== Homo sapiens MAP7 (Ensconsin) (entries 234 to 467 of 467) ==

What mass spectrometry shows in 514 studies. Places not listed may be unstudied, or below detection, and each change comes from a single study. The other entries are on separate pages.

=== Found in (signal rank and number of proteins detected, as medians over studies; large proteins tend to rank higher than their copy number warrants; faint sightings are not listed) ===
cancer cell lines; #3600 of 6600 (1 study)
NCI-H929 cells; #4100 of 8500 (1 study)
limbal epithelial stem cells; #2900 of 4100 (1 study)
AsPC-1 cells; #3700 of 6700 (1 study)
NCI-H660 cells; #4400 of 9500 (1 study)
KG-1 cells; #3600 of 6000 (1 study)
blastocyst; #3500 of 5800 (1 study)
iPSC-derived cardiomyocytes; #4800 of 11000 (1 study)
ovarian tumor; #3900 of 7300 (3 studies, 2700 to 4100)
MAST109 cells; #4300 of 8700 (1 study)
SK-N-SH cells (Homo sapiens with Severe acute respiratory syndrome coronavirus 2); #3100 of 4600 (1 study)
midbrain organoids; #3700 of 6300 (1 study)
RKO cells; #4000 of 7300 (3 studies, 1900 to 4800)
Capan-2 cells; #3300 of 4900 (1 study)
Huh7 cells; #4200 of 7800 (6 studies, 1100 to 6300)
HPAF-II cells; #3300 of 4900 (1 study)
OVCAR-3 cells; #4400 of 8700 (2 studies, 3800 to 5100)
MM6 cells; #3700 of 5900 (1 study)
jejunal enteroids; #3900 of 6700 (1 study)
SEM cells; #4300 of 8100 (1 study)
IGROV1 cells; #3500 of 5200 (1 study)
SET-2 cells; #3700 of 5900 (1 study)
SK-MEL-28 cells; #5000 of 11000 (1 study)
trophectoderm-like cells; #4500 of 8600 (1 study)
QBI-293 cells; #4100 of 7000 (1 study)
substantia nigra; #3500 of 5200 (1 study)
D283 Med cells; #4800 of 9600 (1 study)
THP-1 macrophages; #4200 of 7100 (1 study)
LPS141 cells; #4100 of 6600 (1 study)
THP-1 macrophages (Homo sapiens with Vaccinia virus); #4200 of 7200 (1 study)
cultured cancer cells; #4600 of 8300 (1 study)
OV231 cells; #4200 of 7200 (1 study)
MDA-MB-231-LM2 cells; #3800 of 5600 (1 study)
KBM-7 cells; #4400 of 7500 (1 study)
NB1 cells; #4200 of 6700 (1 study)
cervical squamous cell carcinoma cells; #4100 of 6300 (1 study)
cultured breast cell line; #4300 of 6900 (1 study)
iPSC-derived neuronal cells; #4600 of 7600 (1 study)
A-498 cells; #4500 of 7400 (1 study)
293T cells (Homo sapiens with Severe acute respiratory syndrome coronavirus 2); #4600 of 7600 (1 study)
293T cells; #4700 of 7600 (1 study)
SW1990 cells; #4600 of 7000 (1 study)
N/TERT-1 keratinocytes; #4600 of 6900 (1 study)
articular chondrocytes; #4800 of 7200 (1 study)
DAOY cells; #4700 of 7000 (1 study)
U937 cells; #4800 of 7300 (1 study)
placenta barrier model; #4800 of 7000 (1 study)
COR-L24 cells; #5300 of 8500 (1 study)
lymphoma cell lines; #5800 of 9100 (1 study)
1321N1 cells; #7300 of 11000 (1 study)

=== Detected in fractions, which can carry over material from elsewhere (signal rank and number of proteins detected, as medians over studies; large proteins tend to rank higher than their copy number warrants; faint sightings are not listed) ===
A549 cells, early endosomes (Homo sapiens with Influenza A virus); #760 of 7400 (1 study)
hippocampus, RIPA buffer extract; #730 of 4200 (1 study)
A549 cells, late endosomes (Homo sapiens with Influenza A virus); #990 of 7200 (1 study)
hippocampus, lysis buffer extract; #880 of 4300 (1 study)
HAP1 cells, nucleus; #720 of 2400 (1 study)

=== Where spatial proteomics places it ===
nucleus (UniProt gives cytoplasm and perinuclear region); NCI-H1975 cells, NCI-H727 cells, HEK293 cells, CFBE41o- cells

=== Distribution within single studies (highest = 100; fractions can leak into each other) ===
prostate cancer cell lines 100, large intestine cancer cell lines 59, endometrium cancer cell lines 38, esophagus cancer cell lines 36, down to thyroid cancer cells 6
RERF-LC-KJ cells 100, PC-3 cells 9
LCC2 cells 100, SK-BR-3 cells 69, HCC1954 cells 61, MCF7 cells 61, down to BT-549 cells 20
HCC1419 cells 100, HCC38 cells 83, MCF7 cells 62, BT-20 cells 52, down to CAL-51 cells 24
HCC1937 cells 100, SUM185PE cells 94, MDA-MB-468 cells 88, HCC1599 cells 75, down to BT-549 cells 30
hepatocytes 100
induced pluripotent stem cells 100, embryoid bodies 29, foreskin fibroblasts 22
HT-29 cells 100, induced pluripotent stem cells 62, RKO cells 24
embryonic stem cells 100, embryoid bodies 52, foreskin fibroblasts 45
ME-1 cells 100, UT-7 cells 84, KG-1a cells 61, KG-1 cells 32, down to PLB-985 cells 10
LC4-1 cells 100, KOPN-8 cells 47, SEM cells 41, A3 cells 29, down to CCRF-CEM cells 2
SU.86.86 cells 100, KYSE-270 cells 80, TT cells 50, COR-L24 cells 16
induced pluripotent stem cells 100
CAL-33 cells 100, HEK293T cells 10, Jurkat cells 3
HCT116 cells 100, HEK293T cells 49, U2OS cells 6, RPE1 cells 3
Hep3B cells 100, HuH-6 cells 90, SNU-182 cells 21, Huh7 cells 8, down to HepG2 cells 1
MCF7 cells 100, A431 cells 65, NCI-H2030 cells 39, NCI-H1975 cells 18, down to K562 cells 8
HPAC cells 100, Panc 10.05 cells 99, AsPC-1 cells 64, PANC-1 cells 50, down to SW1990 cells 32
MCF7 cells 100, A549 cells 57, LNCaP cells 23, K562 cells 13, down to Jurkat cells 2
Hep3B cells 100, Huh-6 cells 89, SNU-182 cells 21, Huh7 cells 8, down to HepG2 cells 1
NCI-H1437 cells culture medium 100, NCI-H1975 cells culture medium 34, NCI-H23 cells culture medium 33
CaOV3 cells 100, NIH:OVCAR-3 cells 73, JHOC-5 cells 54, IGROV1 cells 35, down to OVSAHO cells 27
MOLM-16 cells 100, K562 cells 49, NOMO-1 cells 14

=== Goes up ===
EBV infection (4 days) vs uninfected — primary B cells isolated from human peripheral blood and cultured — 2.6-fold (n=3)
EBV infection (14 days) vs uninfected — primary B cells isolated from human peripheral blood and cultured — 3-fold (n=3)
TM9SF2 knockdown vs non-targeting shRNA control — human H460 lung cancer cells — 1.7-fold (n=3)
IFNγ vs untreated — human HAP1 wild-type cells — 1.6-fold (n=3)
BRG1 knockout after 8 months vs early time point — human HCT116 colorectal cancer cells — 1.6-fold (n=2)
CSC-enriched spheroids in serum-free 3D culture vs adherent parental cells in serum-containing medium — human HCT116 colorectal cancer cells — 3.4-fold (n=3)
iPSC 201B7 vs parental dermal fibroblasts — human induced pluripotent stem cells 201B7 vs human dermal fibroblasts HDF1388 in culture — 12-fold (n=3)
apalutamide-resistant vs parental — human LNCaP prostate cancer cells grown as 3D organoids in matrix — 2.1-fold (n=4)
10 nM R1881 vs ethanol vehicle — human LNCaP cells grown in charcoal-stripped serum medium — 1.6-fold (n=3)
lung tumor vs normal tumor-adjacent tissue — lung tissue of non-small cell lung cancer patients — 1.5-fold (n=25)
FGF2 (24 h) vs control — human MCF-7 breast cancer cells — 1.7-fold (n=3)
tamoxifen-resistant (TAMR) vs parental, both serum-starved and unstimulated — human MCF7 breast cancer cells — 1.7-fold (n=3)
ALKAL2 (24 h) vs untreated — human NB1 neuroblastoma cells — 1.7-fold (n=2)
DOT1L inhibitor plus EZH2 inhibitor vs DMSO — human OCI-Ly8 diffuse large B cell lymphoma cells — 2-fold (n=4)
ZNF217 knockout vs wild type — human RC-K8 lymphoma cell clones — 1.3-fold (n=4)
day 3 vs day 0 of neuronal induction, 2D culture — human ReNcell neural stem cells differentiated into neurons — 3.9-fold (n=2)
day 8 vs day 0 of neuronal induction, 2D culture — human ReNcell neural stem cells differentiated into neurons — 7.8-fold (n=2)
day 18 vs day 0 of neuronal induction, 2D culture — human ReNcell neural stem cells differentiated into neurons — 4.4-fold (n=2)
day 3 vs day 0 of neuronal induction, 3D culture — human ReNcell neural stem cells differentiated into neurons — 2.2-fold (n=2); this study has 2 more such comparisons
vemurafenib-resistant vs vemurafenib-sensitive parental cells — human RKO colon carcinoma cells — 1.6-fold (n=7)
CTCF degradation by IAA (48 h) vs untreated — human SEM B-cell acute lymphoblastic leukemia cells carrying an auxin-inducible degron on CTCF — 2.1-fold (n=3)
differentiation for 10 days vs undifferentiated, wild type — human SH-SY5Y neuroblastoma cells — 3-fold (n=3)
early-onset Alzheimer's disease vs age-matched cognitively unimpaired younger controls — post-mortem middle temporal lobe grey matter from human donors — 1.6-fold (n=11)
2% DMSO vs N2B27 medium without DMSO — human naive pluripotent stem cells differentiated in 2D culture toward trophectoderm — 2.3-fold
prostratin vs untreated — human U1 promonocytic cells latently infected with HIV-1 — 2-fold (n=3)
DON vs untreated — human U1 promonocytic cells latently infected with HIV-1 — 1.5-fold (n=3)
DON plus prostratin vs untreated — human U1 promonocytic cells latently infected with HIV-1 — 1.8-fold (n=3)

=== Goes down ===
actinomycin D + nutlin-3a vs untreated — human A549 lung carcinoma cells (lysate) — 3-fold (n=3)
inflamed Crohn's disease vs non-IBD control — colon mucosa from surgical resections of humans — 2.1-fold (n=8)
colorectal cancer vs adenoma — colorectal carcinoma tissue vs colorectal adenoma tissue — 1.6-fold (n=30)
cortical organoids (IDMA medium) vs undifferentiated iPSCs — 10-week cortical organoids differentiated from human induced pluripotent stem cells vs human induced pluripotent stem cells (UCLiOO017-A-1 line) — 110-fold (n=3)
embryoid bodies vs iPSCs — embryoid bodies differentiated from human hi12 iPSCs vs human hi12 induced pluripotent stem cells — 3.4-fold (n=3)
embryoid body differentiation vs undifferentiated stem cells — embryoid bodies differentiated from human H9 embryonic stem cells vs human H9 embryonic stem cells — 1.9-fold (n=3)
orthochromatic stage vs polychromatophilic stage — FACS-sorted erythroid cells from in vitro differentiation of human CD34+ hematopoietic stem and progenitor cells — 2.1-fold (n=4)
invasive carcinoma vs FOXJ1-negative epithelium — laser-microdissected epithelial cells from human fallopian tube lesions and high-grade serous carcinoma — 1.5-fold (n=6)
5 µM FRB56 vs untreated — patient-derived GNS166 glioma stem cells cultured as adherent neural stem cell cultures — 8-fold (n=4)
gefitinib-resistant HCC827/GR vs parental HCC827 — human HCC827 lung adenocarcinoma cells — 7.4-fold (n=3)
venetoclax-azacitidine resistant subline vs parental — human HL-60 acute myeloid leukemia cells — 1.8-fold (n=4)
Ngn2-induced neurons (18 days) vs hiPSCs — human hiPSC-derived Ngn2-induced neurons vs human hiPSCs — 36-fold (n=2)
differentiation time point 10 vs time point 1 — human iPSC-derived NGN2-induced glutamatergic neurons — 4-fold (n=2)
day 1 vs day 0 of neuronal differentiation — H9 human embryonic stem cells differentiating into induced neurons by NGN2 induction — 1.5-fold (n=2)
day 2 vs day 0 of neuronal differentiation — H9 human embryonic stem cells differentiating into induced neurons by NGN2 induction — 2.8-fold (n=2)
day 4 vs day 0 of neuronal differentiation — H9 human embryonic stem cells differentiating into induced neurons by NGN2 induction — 5.9-fold (n=2)
day 6 vs day 0 of neuronal differentiation — H9 human embryonic stem cells differentiating into induced neurons by NGN2 induction — 13-fold (n=2); this study has 3 more such comparisons
day 40 neurons vs undifferentiated iPSCs — human iPSC-derived NGN2-induced glial-free excitatory neurons (igNeurons) differentiated from iPSCs — quantified only in iPSC day 0 (n=3)
day 7 of neuronal induction vs undifferentiated iPSCs — human iPSC-derived cells carrying doxycycline-inducible NGN2, cultured feeder-free — 5-fold (n=3)
day 14 of neuronal induction vs undifferentiated iPSCs — human iPSC-derived cells carrying doxycycline-inducible NGN2, cultured feeder-free — 7.1-fold (n=3)
day 17 of differentiation vs day 0 — human induced pluripotent stem cells differentiated into keratinocytes in culture — 1.6-fold (n=5)
day 3 of neuronal differentiation vs undifferentiated iPSCs — human KOLF2.1J iPSCs differentiated into neurons in culture — 7.9-fold (n=5)
day 7 of neuronal differentiation vs undifferentiated iPSCs — human KOLF2.1J iPSCs differentiated into neurons in culture — 12-fold (n=5)
day 14 of neuronal differentiation vs undifferentiated iPSCs — human KOLF2.1J iPSCs differentiated into neurons in culture — quantified only in day 0 (n=5)
day 21 of neuronal differentiation vs undifferentiated iPSCs — human KOLF2.1J iPSCs differentiated into neurons in culture — quantified only in day 0 (n=5)
day 5 vs day 0 of doxycycline-induced NGN3 differentiation — human NGN3-inducible iPSC-derived neurons (NGN3m line) differentiated in culture — quantified only in Day 0 (n=3)
day 4 of differentiation vs day 0 iPSCs — human Ff-I01 iPSCs differentiated into hepatocyte-like cells in 2D culture — 1.6-fold (n=2)
day 7 of differentiation vs day 0 iPSCs — human Ff-I01 iPSCs differentiated into hepatocyte-like cells in 2D culture — 2.1-fold (n=3)
day 11 of differentiation vs day 0 iPSCs — human Ff-I01 iPSCs differentiated into hepatocyte-like cells in 2D culture — 1.8-fold (n=3)
imatinib-resistant ImR vs parental K562, both drug-free — human K562 chronic myeloid leukemia cells and their imatinib-resistant derivative ImR — 1.7-fold (n=4)
hepatocellular carcinoma tumor vs adjacent non-tumor tissue — liver tissue from patients with hepatocellular carcinoma — 2.4-fold (n=124)
lymphocyte-rich hepatocellular carcinoma vs adjacent normal tissue — formalin-fixed paraffin-embedded liver tissue from patients with hepatocellular carcinoma — 1.8-fold (n=13)
TGF-β1 (10 days) vs untreated — human MCF10A cells — 1.7-fold (n=2)
ALKAL2 with lorlatinib vs ALKAL2 alone, 24 h — human NB1 neuroblastoma cells — 1.4-fold (n=2)
IFN-γ (48 h) vs no IFN-γ, both with PTP4A1 siRNA — human NCI-H1944 lung adenocarcinoma cells — 1.4-fold (n=3)
RMC-7977 (168 h) vs DMSO — human PANC-1 pancreatic cancer cells — 1.5-fold (n=3)
48 h after enzymatic dissociation vs undissociated monolayer — human induced pluripotent stem cell-derived retinal pigment epithelium monolayers — 1.5-fold (n=3)
rosiglitazone vs DMSO (8 days) — in vitro differentiated human SGBS adipocytes — 1.6-fold (n=3)
10 µM TCBPA vs DMSO (8 days) — in vitro differentiated human SGBS adipocytes — 1.6-fold (n=4)
2 days after wounding vs 1 day after wounding — full-thickness skin biopsies from leg wounds of healthy older adults — 1.5-fold (n=14)
7 days after wounding vs 1 day after wounding — full-thickness skin biopsies from leg wounds of healthy older adults — 1.5-fold (n=14)
VZV infection (48 h) vs uninfected — human SK-N-BE2 neuroblastoma cells — 1.7-fold (n=12)
VZV infection (30 h) vs uninfected — human SK-N-BE2 neuroblastoma cells — 1.7-fold (n=4)
4 days vs 0 min of differentiation — human pluripotent stem cells differentiating into cerebral organoids — 1.8-fold (n=4)
8 days vs 0 min of differentiation — human pluripotent stem cells differentiating into cerebral organoids — 1.8-fold (n=4)

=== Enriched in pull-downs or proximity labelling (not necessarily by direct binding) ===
HA-SARS-CoV ORF9b pull-down vs control pull-down — anti-HA pull-downs from human A549 cells expressing HA-tagged viral proteins — 6.9-fold (n=4)
Nsp1 pull-down vs control pull-down — affinity purifications from human cells expressing SARS-CoV-2 Nsp1 — quantified only in Nsp1 (n=3)
full-length MKLP2-GFP pull-down vs GFP alone — GFP pull-downs from human cells — 56-fold (n=3)
FLAG-DICER pull-down vs empty vector pull-down, both with control siRNA — anti-FLAG pull-downs from human cultured cells — quantified only in DICER siCTRL (n=3)
RPAP3 BioID vs EGFP BioID, with FBS — streptavidin pull-downs of BioID-labelled proteins from human Flp-In T-REx 293 cells — quantified only in RPAP3 FBS (n=3)
ADAR1 p150 wild-type bait vs GFP control bait, interferon treated — tagged-bait pull-downs from human Flp-In T-REx 293 cells — quantified only in p150 WT IFN (n=3)
GSE1-V5 pull-down vs untagged control pull-down, both etoposide-treated — anti-V5 pull-downs from human HAP1 cells — 2.2-fold (n=3)
wild-type FUBI-eS30-StHA pull-down vs HASt-GFP pull-down — StrepTactin pull-downs from human HEK293 Flp-In T-REx cells — quantified only in FUBI-eS30 WT (n=3)
G73,74A FUBI-eS30-StHA pull-down vs HASt-GFP pull-down — StrepTactin pull-downs from human HEK293 Flp-In T-REx cells — quantified only in G73,74A mutant (n=3)
G74V FUBI-eS30-StHA pull-down vs HASt-GFP pull-down — StrepTactin pull-downs from human HEK293 Flp-In T-REx cells — quantified only in G74V mutant (n=3)
TurboID-UPF3B wild type vs TurboID control — proximity-labelled proteins in human Flp-In T-REx 293 UPF3B knockout cells — quantified only in UPF3B wild type (n=3)
TurboID-SCAPER pull-down vs untagged cells, both with combretastatin A4 — streptavidin pull-downs of biotinylated proteins from human Flp-In T-REx HEK293 cells — 2.8-fold (n=2)
EGFP-MAST1 truncation mast27 pull-down vs EGFP alone — GFP-Trap pull-downs from human HEK293 cells overexpressing EGFP-tagged constructs — 14-fold (n=3)
EGFP-MAST1 truncation mast116 pull-down vs EGFP alone — GFP-Trap pull-downs from human HEK293 cells overexpressing EGFP-tagged constructs — 19-fold (n=3)
EGFP-MAST1 truncation mast168 pull-down vs EGFP alone — GFP-Trap pull-downs from human HEK293 cells overexpressing EGFP-tagged constructs — 15-fold (n=3)
FLAG-SCRIB pull-down vs control pull-down — anti-FLAG pull-downs from human HEK293T cells — 13-fold (n=9)
Af1521 beads vs empty beads, with wild-type PARP14 expressed — Af1521 macrodomain pull-downs from human HEK293T cells expressing YFP-PARP14 vs empty control-bead pull-downs from human HEK293T cells expressing YFP-PARP14 — 8.8-fold (n=5, technical repeats)
Af1521 beads vs empty beads, with macrodomain 1 mutant PARP14 expressed — Af1521 macrodomain pull-downs from human HEK293T cells expressing YFP-PARP14 vs empty control-bead pull-downs from human HEK293T cells expressing YFP-PARP14 — 11-fold (n=5, technical repeats)
anti-BOLL pull-down vs IgG control pull-down — immunoprecipitates from oocyte-like cells differentiated from human H9 embryonic stem cells with BMP4 and BOLL overexpression — 3.4-fold (n=2)

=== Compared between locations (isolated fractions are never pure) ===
immune-enriched vs tumor-enriched cellular neighborhood — archival FFPE triple-negative breast cancer tissue, laser-microdissected cellular neighborhoods — 1.8-fold lower (n=4)
isolated cerebral vessels vs bulk cortical tissue — cortical brain tissue of healthy adult humans — 13-fold lower (n=4)
cultured fibroblasts vs cultured keratinocytes — Homo sapiens — quantified only in keratinocytes (n=5)
fibroblasts vs iPSCs — Homo sapiens — 4.5-fold lower (n=3)
foreskin fibroblasts vs H9 embryonic stem cells — Homo sapiens — 2.2-fold lower (n=3)
foreskin fibroblasts vs HS980 embryonic stem cells — Homo sapiens — 1.6-fold lower (n=3)
HT-29 cells vs iPSCs — Homo sapiens — 1.6-fold higher (n=3)
HUVECs vs iPSCs — Homo sapiens — quantified only in iPSC (n=3)
liver sinusoidal endothelial cells vs hepatocytes — Homo sapiens — quantified only in Hepatocytes (n=3)
RKO cells vs iPSCs — Homo sapiens — 2.6-fold lower (n=3)

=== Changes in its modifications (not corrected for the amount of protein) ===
S161 phosphorylation (Q14244): LB-100 (4 µM, 12 h) vs untreated — human SW-480 colorectal adenocarcinoma cells — 2.3-fold higher (n=4)
S165 phosphorylation (Q14244): LB-100 (4 µM, 12 h) vs untreated — human SW-480 colorectal adenocarcinoma cells — 2.7-fold higher (n=4)
S181 phosphorylation (Q14244): 10% serum (10 min) vs untreated — human DLD-1 cells — 37-fold higher (n=4)
S181 phosphorylation (Q14244): 4 days vs 0 min of differentiation — human pluripotent stem cells differentiating into cerebral organoids — 1.8-fold lower (n=4)
S181 phosphorylation (Q14244): 8 days vs 0 min of differentiation — human pluripotent stem cells differentiating into cerebral organoids — 1.7-fold lower (n=4)
S183 phosphorylation (Q14244): hypoxia and glucose deprivation vs normoxia and glucose-replete — human 5637 bladder cancer cells — 3.3-fold higher (n=3)
S183 phosphorylation (Q14244): CT45 siRNA vs control siRNA, untreated — human 59M ovarian cancer cells — 2.4-fold lower (n=4)
S183 phosphorylation (Q14244): SARS-CoV-2 infection (24 h) vs mock — human A549-ACE2 cells — 2.2-fold higher (n=3)
S183 phosphorylation (Q14244): 10% serum (10 min) vs untreated — human ML-1 cells — 1.5-fold lower (n=4)
S183 phosphorylation (Q14244): 4 days vs 0 min of differentiation — human pluripotent stem cells differentiating into cerebral organoids — 1.8-fold lower (n=4)
S183 phosphorylation (Q14244): 8 days vs 0 min of differentiation — human pluripotent stem cells differentiating into cerebral organoids — 1.7-fold lower (n=4)
S183 phosphorylation (Q14244): DYRK1A knockdown (doxycycline 72 h) vs same cells without doxycycline — human U251 glioblastoma cells carrying doxycycline-inducible shRNA — 2.4-fold lower (n=4)
S202 phosphorylation (Q14244): hypoxia and glucose deprivation vs normoxia and glucose-replete — human 5637 bladder cancer cells — 3.9-fold higher (n=3)
S202 phosphorylation (Q14244): 10% serum (10 min) vs untreated — human ML-1 cells — 2.4-fold lower (n=4)
S202 phosphorylation (Q14244): 4 days vs 0 min of differentiation — human pluripotent stem cells differentiating into cerebral organoids — 1.8-fold lower (n=4)
S202 phosphorylation (Q14244): 8 days vs 0 min of differentiation — human pluripotent stem cells differentiating into cerebral organoids — 1.5-fold lower (n=4)
S209 phosphorylation (Q14244): HBSS starvation (1 h) vs fed DMEM — human A549 cells — 2-fold lower (n=6)
S209 phosphorylation (Q14244): 10% serum (10 min) vs untreated — human HaCaT cells — 3.4-fold lower (n=4)
S209 phosphorylation (Q14244): 1 day vs 0 min of differentiation — human pluripotent stem cells differentiating into cerebral organoids — 1.3-fold lower (n=4)
S209 phosphorylation (Q14244): 4 days vs 0 min of differentiation — human pluripotent stem cells differentiating into cerebral organoids — 1.8-fold lower (n=4)
S209 phosphorylation (Q14244): 8 days vs 0 min of differentiation — human pluripotent stem cells differentiating into cerebral organoids — 1.9-fold lower (n=4)
S219 phosphorylation (Q14244): LB-100 (4 µM, 12 h) vs untreated — human SW-480 colorectal adenocarcinoma cells — 1.9-fold higher (n=4)
S293 phosphorylation (Q14244): Salmonella infection (2 h) vs uninfected — human HCT116 cells — 2-fold lower (n=3)
S315 phosphorylation (Q14244): 4 days vs 0 min of differentiation — human pluripotent stem cells differentiating into cerebral organoids — 2.3-fold lower (n=4)
S315 phosphorylation (Q14244): 8 days vs 0 min of differentiation — human pluripotent stem cells differentiating into cerebral organoids — 2.2-fold lower (n=4)
S317 phosphorylation (Q14244): 1 day vs 0 min of differentiation — human pluripotent stem cells differentiating into cerebral organoids — 1.4-fold lower (n=4)
S317 phosphorylation (Q14244): 4 days vs 0 min of differentiation — human pluripotent stem cells differentiating into cerebral organoids — 2-fold lower (n=4)
S317 phosphorylation (Q14244): 8 days vs 0 min of differentiation — human pluripotent stem cells differentiating into cerebral organoids — 1.8-fold lower (n=4)
S335 phosphorylation (Q14244): 10% serum (10 min) vs untreated — human BT-474 cells — 1.5-fold lower (n=4)
S335 phosphorylation (Q14244): 10% serum (10 min) vs untreated — human DLD-1 cells — 1.9-fold lower (n=4)
S335 phosphorylation (Q14244): 10% serum (10 min) vs untreated — human HaCaT cells — 1.7-fold lower (n=4)
S335 phosphorylation (Q14244): 10% serum (10 min) vs untreated — human ML-1 cells — 4.4-fold lower (n=4)
S335 phosphorylation (Q14244): 4 days vs 0 min of differentiation — human pluripotent stem cells differentiating into cerebral organoids — 1.8-fold lower (n=4)
S335 phosphorylation (Q14244): 8 days vs 0 min of differentiation — human pluripotent stem cells differentiating into cerebral organoids — 1.8-fold lower (n=4)
S365 phosphorylation (Q14244): 10% serum (10 min) vs untreated — human HaCaT cells — 2.1-fold lower (n=4)
S365 phosphorylation (Q14244): 10% serum (10 min) vs untreated — human ML-1 cells — 2.5-fold lower (n=4)
S365 phosphorylation (Q14244): SCF (8 min) vs untreated — human skin-derived mast cells cultured from skin — 2.1-fold lower (n=3)
S365 phosphorylation (Q14244): SCF (30 min) vs untreated — human skin-derived mast cells cultured from skin — 2.2-fold lower (n=3)
S365 phosphorylation (Q14244): SCF (8 min) vs untreated — human skin-derived mast cells cultured from foreskin tissue — 2.1-fold lower (n=3)
S365 phosphorylation (Q14244): SCF (30 min) vs untreated — human skin-derived mast cells cultured from foreskin tissue — 2.2-fold lower (n=3)
S365 phosphorylation (Q14244): 1 day vs 0 min of differentiation — human pluripotent stem cells differentiating into cerebral organoids — 1.3-fold lower (n=4)
S365 phosphorylation (Q14244): 4 days vs 0 min of differentiation — human pluripotent stem cells differentiating into cerebral organoids — 2.4-fold lower (n=4)
S365 phosphorylation (Q14244): 8 days vs 0 min of differentiation — human pluripotent stem cells differentiating into cerebral organoids — 2.3-fold lower (n=4)
S365 phosphorylation (Q14244): LB-100 (4 µM, 12 h) vs untreated — human SW-480 colorectal adenocarcinoma cells — 2.5-fold higher (n=4)
T184 phosphorylation (Q14244): 4 days vs 0 min of differentiation — human pluripotent stem cells differentiating into cerebral organoids — 2.8-fold lower (n=4)
T184 phosphorylation (Q14244): 8 days vs 0 min of differentiation — human pluripotent stem cells differentiating into cerebral organoids — 1.7-fold lower (n=4)
T205 phosphorylation (Q14244): Salmonella infection for 2 h vs 30 min — human HCT116 cells — 1.8-fold higher (n=3)
T231 phosphorylation (Q14244): LB-100 (4 µM, 12 h) vs untreated — human SW-480 colorectal adenocarcinoma cells — 3.6-fold higher (n=4)
T277 phosphorylation (Q14244): 1 day vs 0 min of differentiation — human pluripotent stem cells differentiating into cerebral organoids — 1.3-fold lower (n=4)
T277 phosphorylation (Q14244): 4 days vs 0 min of differentiation — human pluripotent stem cells differentiating into cerebral organoids — 1.8-fold lower (n=4)
T277 phosphorylation (Q14244): 8 days vs 0 min of differentiation — human pluripotent stem cells differentiating into cerebral organoids — 1.8-fold lower (n=4)
T277 phosphorylation (Q14244): LB-100 (4 µM, 12 h) vs untreated — human SW-480 colorectal adenocarcinoma cells — 3.3-fold higher (n=4)
T277 phosphorylation (Q14244): MRTX1257 (72 h) vs DMSO — human SW837 colorectal cancer cells — 1.4-fold lower (n=4)
T673 phosphorylation (Q14244): HBSS starvation (1 h) vs fed DMEM — human A549 cells — 1.9-fold lower (n=6)